**SERPINB7 Serpin B7, Homo sapiens**

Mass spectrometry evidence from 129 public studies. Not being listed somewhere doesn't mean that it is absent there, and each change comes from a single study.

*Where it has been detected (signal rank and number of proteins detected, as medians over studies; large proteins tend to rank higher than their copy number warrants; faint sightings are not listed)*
  sweat: no. 56 of 920 (2 studies, 52 to 59)
  skin epidermis: no. 42 of 240 (1 study)
  stratum corneum: no. 150 of 1800 (2 studies, 32 to 260)
  epidermis: no. 120 of 600 (3 studies, 110 to 270)
  organotypic epidermis: no. 530 of 6700 (1 study)
  skin: no. 410 of 3400 (7 studies, 32 to 2200)
  intracranial artery: no. 150 of 420 (1 study)
  uterine fluid: no. 520 of 2400 (1 study)
  naive B cells: no. 460 of 1800 (1 study)
  BJ fibroblasts: no. 540 of 2500 (1 study)
  bronchoalveolar lavage fluid: no. 490 of 2000 (1 study)
  inner limiting membrane: no. 300 of 670 (1 study)
  tubulointerstitium: no. 460 of 1300 (1 study)
  alveoli: no. 500 of 1400 (1 study)
  endometrial organoids: no. 460 of 1100 (1 study)
  amniotic fluid: no. 600 of 1700 (2 studies, 420 to 780)
  skin organoid epidermis: no. 1300 of 7100 (1 study)
  epidermis of skin equivalent: no. 930 of 3700 (1 study)
  gastric tumor stroma: no. 640 of 1500 (1 study)
  wound fluid: no. 460 of 750 (1 study)
  small airway: no. 880 of 2600 (1 study)
  N/TERT-1 keratinocytes: no. 1500 of 6900 (1 study)
  CD8+ T cells: no. 860 of 2100 (1 study)
  epiretinal membrane: no. 660 of 1200 (1 study)
  epithelium overlying fibroblastic foci: no. 1000 of 2500 (1 study)
  dermal interstitial fluid: no. 620 of 900 (1 study)
  white matter: no. 1400 of 3600 (1 study)
  head and neck squamous cell carcinoma tumor: no. 2200 of 9200 (1 study)
  skeletal muscle fibers: no. 1200 of 2600 (2 studies, 1100 to 1300)
  gastric tumor tissue: no. 900 of 1500 (1 study)
  bronchial epithelial cells (Homo sapiens with Severe acute respiratory syndrome-related coronavirus): no. 1700 of 5400 (1 study)
  MFM223 and MDA-MB-231 cells: no. 2100 of 6900 (1 study)
  fibroblastic foci: no. 1300 of 2700 (1 study)
  bronchial epithelial cells: no. 1900 of 5500 (1 study)
  honeycomb cyst airway: no. 1500 of 3500 (1 study)
  bronchial epithelial cells (Homo sapiens with Severe acute respiratory syndrome coronavirus 2): no. 2000 of 5400 (1 study)
  B cells: no. 1200 of 2000 (1 study)
  prostate cancer organoids: no. 2400 of 7100 (1 study)
  urine: no. 1300 of 2000 (1 study)
  HaCaT cells (Homo sapiens with Human alphaherpesvirus 1): no. 2200 of 5800 (1 study)
  Purkinje cells: no. 1700 of 3400 (1 study)
  exocrine pancreas parenchyma: no. 1500 of 2500 (1 study)
  breast tumor: no. 1700 of 3200 (2 studies, 1100 to 2400)
  T-REx-293 cells: no. 2900 of 8900 (1 study)
  pancreatic stroma: no. 1400 of 2000 (1 study)
  cerebral organoids: no. 2000 of 4000 (2 studies, 1100 to 2900)
  HaCaT cells: no. 2800 of 7100 (2 studies, 1700 to 3900)
  LNCaP cells: no. 3100 of 8800 (1 study)
  dermal fibroblasts: no. 3000 of 7500 (2 studies, 1600 to 4400)
  HFFF2 cells: no. 2900 of 6700 (1 study)
  Flp-In T-REx 293 cells: no. 3400 of 8300 (1 study)
  JHOC-5 cells: no. 2700 of 5100 (1 study)
  IMR-90 cells: no. 3300 of 7500 (1 study)
  Ewing sarcoma cells: no. 3300 of 7300 (1 study)
  melanoma: no. 2700 of 4800 (1 study)
  soleus muscle: no. 2500 of 3600 (1 study)
  limbal epithelial stem cells: no. 2700 of 4100 (1 study)
  PC-3 cells: no. 3800 of 7700 (2 studies, 3700 to 3900)
  MV4-11 cells: no. 3800 of 7400 (1 study)
  HUVEC-CS cells: no. 3400 of 5900 (1 study)
  SK-MEL-147 cells: no. 4000 of 8000 (1 study)
  HAP1 cells: no. 3800 of 7300 (2 studies, 3700 to 3900)
  transplanted colon organoids: no. 3200 of 4700 (1 study)
  keratinocytes: no. 3400 of 4900 (1 study)
  OV231 cells: no. 4100 of 7200 (1 study)
  K562 cells: no. 3900 of 6700 (2 studies, 2200 to 5600)
  substantia nigra: no. 3500 of 5200 (1 study)
  colorectal tumor: no. 4800 of 10000 (1 study)
  kidney tubules: no. 3400 of 5000 (1 study)
  PEO1 cells: no. 3900 of 6300 (1 study)
  PANC-1 cells: no. 4600 of 8600 (1 study)
  iPSC-derived endothelial cells: no. 4200 of 6700 (1 study)
  colon goblet cells: no. 4300 of 6800 (1 study)
  NCI-H660 cells: no. 5200 of 9500 (1 study)
  foreskin fibroblasts: no. 5200 of 8800 (1 study)
  colon organoids: no. 4800 of 7400 (1 study)
  BLM cells: no. 4900 of 7700 (1 study)
  iPSC-derived astrocytes: no. 4700 of 6900 (2 studies, 4600 to 4800)
  medulloblastoma: no. 4800 of 7200 (1 study)
  mesenchymal stem cells: no. 4700 of 6800 (1 study)
  SW480 cells: no. 5300 of 8500 (1 study)
  renal proximal tubular epithelial cells: no. 5100 of 7500 (1 study)
  HFFF-TERT fibroblasts (Homo sapiens with Human betaherpesvirus 5): no. 5200 of 7800 (1 study)
  renal proximal tubular epithelial cells (Homo sapiens with BK polyomavirus): no. 5200 of 7500 (1 study)
  Merkel cell carcinoma xenograft tumor (Homo sapiens with Mus musculus): no. 6800 of 11000 (1 study)

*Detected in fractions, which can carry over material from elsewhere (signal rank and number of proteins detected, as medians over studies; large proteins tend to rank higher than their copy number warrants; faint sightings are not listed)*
  HBEC34-KT cells, culture medium: no. 44 of 5000 (1 study)
  keratinocytes, culture medium: no. 30 of 1600 (1 study)
  HaCaT cells, culture medium: no. 31 of 1100 (3 studies, 24 to 330)
  HBEC3-KT cells, culture medium: no. 29 of 460 (1 study)
  PC-9 cells, culture medium: no. 23 of 110 (1 study)
  HPDE H6c7 cells, culture medium: no. 84 of 510 (1 study)
  HS-5 cells, culture medium: no. 200 of 1900 (1 study)
  endometrial stromal cells, culture medium: no. 120 of 620 (1 study)
  K562 cells, mitochondria: no. 300 of 3100 (1 study)
  H1650 cells, culture medium: no. 150 of 730 (1 study)
  H1975 cells, culture medium: no. 150 of 640 (1 study)
  bronchial epithelial cells, mucus: no. 470 of 4000 (1 study)
  HCC4011 cells, culture medium: no. 220 of 850 (1 study)
  nasal epithelial cells, mucus: no. 650 of 4000 (1 study)
  HPDE cells, culture medium: no. 460 of 2000 (1 study)
  skin, amyloid fibril extract: no. 490 of 1900 (1 study)
  MDA-MB-231 cells, mitochondria: no. 550 of 2100 (1 study)
  WI-26 fibroblasts, culture medium: no. 550 of 2000 (1 study)
  engineered vascular tissue, ECM-enriched extract (guanidine): no. 1200 of 7800 (1 study)
  colorectal cancer organoids, culture medium: no. 870 of 3700 (1 study)
  engineered vascular tissue, soluble extract: no. 1400 of 8100 (1 study)
  cancer-associated fibroblasts, culture medium: no. 1100 of 4100 (1 study)

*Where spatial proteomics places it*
  nucleus (UniProt gives cytoplasm): NCI-H1568 cells, NCI-H727 cells

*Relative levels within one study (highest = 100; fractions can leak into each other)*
  SUM149PT cells 100, BT-20 cells 18, HCC38 cells 15, HCC1143 cells 12, down to T47D cells 8
  SK-MEL-147 cells 100, BLM cells 56, NCI-H1975 cells 5
  cancer-associated fibroblasts culture medium 100, colorectal cancer cell lines culture medium 35, lung cancer cell lines culture medium 34, pancreatic cancer cell lines culture medium 21
  NCI-H1975 cells culture medium 100, NCI-H1437 cells culture medium 42, NCI-H23 cells culture medium 11
  fractions of neural stem cells: cytosol 100, whole 87, nucleus 20
  MDA-MB-231 cells mitochondria 100, T47D cells mitochondria 8, MCF-12F cells mitochondria 2

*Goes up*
  ITM2B knockdown vs control [migrasomes purified from human 786-O renal carcinoma cells]: 1.7× (n=3)
  osteogenic induction for 14 days vs growth medium (day 0), mock control cells [human ASC/TERT1 adipose-derived mesenchymal stem cells carrying an empty vector]: 10× (n=3)
  DZNep vs vehicle, mock-infected [primary normal human bronchial epithelial cells (NHBE) grown in culture]: 1.6× (n=6)
  differentiated cells vs stem cells [differentiated epithelial cells of human colon organoids grown in vitro vs stem cells of human colon organoids grown in vitro]: 1.9× (n=3)
  goblet cells vs stem cells [goblet cells of human colon organoids grown in vitro vs stem cells of human colon organoids grown in vitro]: 2.1× (n=3)
  14 days of differentiation (PBS) vs undifferentiated [human neural stem cells differentiated in culture for 14 days vs human neural stem cells in culture]: 2.1× (n=3)
  MG132 (from 2 h after infection) vs no MG132, in vaccinia virus infection at 12 h [human HFFF-TERT fibroblasts]: 1.4× (n=3)
  NCGC-6782 (1 µM, 24 h) vs DMSO [human HT-1080 cells]: 3.8× (n=4)
  Inflachromene (5 days) vs untreated [proliferative early-passage human IMR90 lung fibroblasts]: 2.1× (n=3)
  replicative senescence vs proliferative [human IMR90 lung fibroblasts]: 1.6× (n=4)
  pro-fibrotic conditions (no bFGF, higher seeding density) vs control (bFGF) [decellularized extracellular matrix deposited by iPSC-derived cardiac fibroblasts]: 4.4× (n=3)
  iPSC-derived endothelial cells (day 21) vs undifferentiated iPSCs [human iPSC-derived endothelial cells vs human induced pluripotent stem cells]: 4.4× (n=3)
  passage 0 vs day 17 of differentiation [human induced pluripotent stem cells differentiated into keratinocytes in culture]: 5.2× (n=5)
  erdafitinib-resistant vs parental [human JMSU1 bladder cancer cells]: 1.6× (n=3)
  cisplatin-resistant vs cisplatin-sensitive [human MDA-MB-231 triple-negative breast cancer cells]: 2.4× (n=3)
  palbociclib (7 days) vs DMSO [serum-free culture medium of human MDA-MB-231 breast cancer cells]: 1.7× (n=3)
  olaparib plus abiraterone vs olaparib alone (24 h) [patient-derived organoids from metastatic prostate cancer (line B110L)]: 1.6× (n=2)
  abrocitinib 4 weeks vs before treatment, lesional skin [skin tape strips from adults with moderate-to-severe atopic dermatitis, abrocitinib arm]: 3.2× (n=11)
  aging vs control [human WI-38 fibroblast cells]: 1.5×

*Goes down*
  gefitinib (48 h) vs untreated, both with control siRNA [human A431 epidermoid carcinoma cells]: 1.6× (n=3)
  V8 protease (24 h) vs vehicle control [culture medium of human HaCaT keratinocytes]: 7.1× (n=5)
  EGFR L858R with dominant-negative p53 C-terminal fragment vs GFP with wild-type p53 [serum-free conditioned medium of human HBEC3-KT bronchial epithelial cells]: 1.7× (n=3)
  MVA infection (12 h) vs mock-infected [human HFFF-TERT telomerase-immortalised foreskin fibroblasts]: 1.8× (n=2)
  MVA infection (18 h) vs mock-infected [human HFFF-TERT telomerase-immortalised foreskin fibroblasts]: 2× (n=2)
  MVA infection with cytosine arabinoside (18 h) vs mock-infected [human HFFF-TERT telomerase-immortalised foreskin fibroblasts]: 1.8× (n=2)
  10 µM DUBTAC A1 (48 h) vs DMSO [human Huh7 cells]: 1.5× (n=3)
  serum starvation (0.01% FBS, 1 day) vs complete medium [proliferative early-passage human IMR90 lung fibroblasts]: 2.5× (n=3)
  iPSC 201B7 vs parental dermal fibroblasts [human induced pluripotent stem cells 201B7 vs human dermal fibroblasts HDF1388 in culture]: 2.7× (n=3)
  TGF-β1 vs untreated [conditioned medium of human LX-2 hepatic stellate cell line]: 1.9× (n=4)
  HPV8-E7 wild type vs empty vector [culture supernatant of human N/TERT keratinocytes grown on fibronectin]: 1.5× (n=6)
  rosiglitazone vs DMSO (8 days) [in vitro differentiated human SGBS adipocytes]: 2.1× (n=3)
  10 µM TBBPS vs DMSO (8 days) [in vitro differentiated human SGBS adipocytes]: 2.3× (n=4)
  10 µM TCBPS vs DMSO (8 days) [in vitro differentiated human SGBS adipocytes]: 2.3× (n=4)
  differentiated vs undifferentiated, wild type [human SH-SY5Y neuroblastoma cells]: 3.8× (n=3)
  7 days after wounding vs 1 day after wounding [full-thickness skin biopsies from leg wounds of healthy older adults]: 1.4× (n=14)
  reconditioning with whole blood vs decellularized [tissue-engineered human veins]: 1.8× (n=15)
  etoposide-resistant WERI-ETOR vs parental WERI-RB1 [human WERI-RB1 retinoblastoma cells]: 1.6× (n=5)

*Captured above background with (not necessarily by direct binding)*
  anti-PD-L1 proximity biotinylation pull-down vs IgG1 isotype control [streptavidin pull-downs of surface proximity-biotinylated proteins from human BLM melanoma cells]: 3× (n=3)

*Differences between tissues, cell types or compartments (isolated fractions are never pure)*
  late vs early endosomes, infected without amphotericin B [Homo sapiens A549 cells]: 1.6× higher (n=3)
  immune-enriched vs tumor-enriched cellular neighborhood [archival FFPE triple-negative breast cancer tissue, laser-microdissected cellular neighborhoods]: 3.3× higher (n=4)
  epithelium overlying fibroblastic foci vs IPF alveoli [laser-capture microdissected formalin-fixed lung tissue from humans]: 1.9× lower (n=11)
  fibroblastic foci vs IPF alveoli [laser-capture microdissected formalin-fixed lung tissue from humans]: 3.1× lower (n=12)
  nucleus vs whole cell input [human neural stem cells]: 4.3× lower (n=4)
  nucleus vs cytosol [human neural stem cells]: 4.4× lower (n=4)